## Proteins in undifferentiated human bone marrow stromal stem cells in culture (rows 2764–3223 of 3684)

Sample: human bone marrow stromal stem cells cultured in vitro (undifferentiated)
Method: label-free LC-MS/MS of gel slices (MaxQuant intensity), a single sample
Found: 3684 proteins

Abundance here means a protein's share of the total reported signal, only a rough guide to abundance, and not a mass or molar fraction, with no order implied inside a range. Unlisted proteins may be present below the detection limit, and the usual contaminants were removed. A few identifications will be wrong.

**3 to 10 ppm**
ABCC4
ABCD1
ABHD12
ABRAXAS2
ACOX1
ACOX2
ACTR1B
ADO
AFG2B
AK6
AKT1
ALAD
ALDH6A1
ALG11
ALG2
ALKBH4
AMPD2
ANAPC1
ANXA7
AP1S2
APBB1IP
APOO
AQR
ARG1
ARHGAP29
ARL8A
ARMC9
ARMCX2
ASCC2
ASF1A
ATP13A3
ATP5MK
ATP8B1
ATPAF2
AUP1
B3GAT3
BABAM2
BACC1
BAG3
BCAR1
BCKDHA
BCKDK
BGN
BID
BIN3
BLOC1S1
BLOC1S3
BPGM
BRCC3
BUD31
C8orf82
CAB39
CALCOCO1
CALHM2
CAPN5
CARHSP1
CASP3
CBX5
CD2AP
CDIPT
CDK17/CDK16
CDK2/CDK3
CDK5
CDK7
CDK9
CDKN1A
CELF1
CFAP57
CHMP2A
CHMP3
CHN1
CHPF
CHRAC1
CIAO2B
CIP2A
CISD1
CIT
CLASP2
CLEC11A
CLMP
CMTM6
CNBP
CNOT8
CNPY3
CNPY4
COG1
COMMD6
COPRS
COX7A2L
CPS1
CPSF2
CPSF3
CRELD2
CSNK1A1/CSNK1A1L
CSRP2
CTBP2
CTNNAL1
CTPS2
CUL7
CYBRD1
DCXR
DDX24
DDX3Y
DEGS1
DGLUCY
DHPS
DIAPH2
DIMT1
DIP2B
DLG1
DNAH5
DNAI7/DEF6
DNAJC17
DPH5
DPP8
DRG2
DSE
DTX3L
DYM
DYNLL2
ECSIT
EDIL3
EFR3A
EHD3
EHMT1
ELOVL1
ELP3
EMC4
EMC6
EMG1
EMILIN1
EML2
ENDOG
ERCC2
EVA1B
EXOG
EXOSC1
EXOSC7
EXOSC9
FABP3
FABP5
FAM210A
FAM98B
FAU
FBL
FER1L4
FHL3
FMNL3
FN3KRP
FNTA
FOSL2
FTO
FUNDC2
FUT11
GAMT
GAN
GAREM1
GEMIN4
GEMIN5
GET4
GFER
GINS2
GIT1
GLE1
GLRX
GLTP
GMPPB
GOLGA1
GPAA1
GPX1
GTF2B
GTF3C5
HDHD5
HEMK2
HIBCH
HNRNPDL
HS1BP3
HSD17B11
HTATSF1
HTRA2
HYI
IDUA
IGSF8
IK
ILKAP
IMP3
INTS11
INTS2
ITSN1
IWS1
KCNMA1
KDELR1
KDSR
KIF13B
KIF20A
KIFC1
KRAS
LACTB
LACTB2
LARS2
LAS1L
LCMT1
LIG3
LIMS1
LIMS2
LMCD1
LRBA
LRRFIP2
LRSAM1
LSG1
LSM6
LSM8
LUC7L
LUC7L3
MAD2L1
MAIP1
MANBA
MAP4K4/TNIK
MBLAC2
MECR
MED16
MED20
MFN1
MFSD1
MITD1
MLF2
MMGT1
MMP2
MRPL10
MRPL13
MRPL15
MRPL17
MRPL21
MRPL28
MRPL3
MRPL4
MRPL41
MRPL46
MRPL49
MRPL55
MRPL9
MRPS17
MRPS18B
MRPS2
MRPS21
MRPS25
MRPS28
MRPS33
MSRB3
MT2A/MT1X/MT1G
MTCH1
MTMR9
MTX3
MZT2B/MZT2A
NADSYN1
NAGA
NDUFA10
NDUFA2
NDUFAF4
NOC3L
NOLC1
NOSIP
NR3C1
NRM
NRP2
NT5C3B
NT5DC1
NUBPL
NUDT4/NUDT4B
NUMB
NUP153
NUP37
NUP50
NUP85
NUTF2
OCRL
OGA
OGFR
OSBPL5
OSGEP
OSTF1
OVCA2
PALS2
PANK4
PCCA
PDE4DIP
PDK1
PDXP
PGM2L1
PHF5A
PHLDA1
PIEZO1
PIH1D1
PIK3C3
PIK3R1
PIN4
PIP4P2
PIR
PLEKHF1
PNN
PNO1
POLD2
POLR2I
PPFIBP1
PPIL1
PPP1R8
PPP2R1B
PPP3R1
PRCC
PRKCI
PRKG1
PSEN1
PSIP1
PSME3IP1
PSMG3
PTCD1
PTMA
PTP4A2
PTPMT1
PTPN9
PTPRB
PTPRF
PTPRK
PTTG1IP
PUS7
PXDC1
QNG1
QTRT1
RAB12
RAB29
RAB30
RAB43
RAB8B
RAE1
RALGPS2
RASA2
RBBP5
RBM10
RBM25
RBM28
RETREG3
RFC1
RFC4
RFC5
RGS10
RHOT2
RIPOR1
RMND1
RNASEH2C
RNF11
RNF14
RNGTT
RNMT
RPA3
RPE
RPRD1A
RRS1
RSL24D1
RTF2
RWDD4
S100A11
S100A13
S100A8
SARM1
SBF1
SCD5
SCIN
SEC14L1
SEH1L
SELENOF
SERPINB8
SHCBP1
SHFL
SIGMAR1
SLC1A4
SLC25A20
SLIRP
SLIT2
SLX9
SMAD2
SMARCB1
SMG1
SMPD4
SMTN
SNF8
SNTB1
SNTB2
SNX5
SON
SORD
SPAG7
SPATA20
SPG7
SPIN1/SPIN3
SPRYD4
SRGAP1/SRGAP2
SSU72
STK11IP
STRN3
STRN4
STX10
STX16
STX2
SUPT6H
SYNE2
SYNE3
SYNGR2
TANC1
TAP2
TEX264
TGM2
THOC2
TIPRL
TMA16
TMED5
TMEM106B
TMEM11
TMEM192
TMF1
TMSB10
TPMT
TRMT61A
TRPM4
TRPT1
TSC2
TSFM
TST
TTC39B
TTC9C
TUBA4A
TUBGCP4
TUT7
TXNIP
U2SURP
UBA5
UBE2L6
UBE2S
UBE2Z
UBE3C
UBLCP1
UCHL5
UPF2
UQCC1
UQCRQ
VAMP5
VPS16
VPS36
VTI1A
WASHC2C/WASHC2A
WDR44
WDR48
WDR77
WTAP
XPNPEP3
YAP1
YEATS4
YLPM1
YPEL5
ZFPL1
ZFYVE1